Proteasomal ubiquitin receptor ADRM1 (APZ42_034297) in Daphnia magna

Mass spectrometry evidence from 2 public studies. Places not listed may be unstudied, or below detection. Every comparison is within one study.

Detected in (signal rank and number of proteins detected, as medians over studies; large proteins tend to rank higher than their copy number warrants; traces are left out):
  gut	#1100 of 5000 (1 study)
  whole body	#1100 of 4400 (1 study)
  whole organism	#1400 of 2300 (1 study)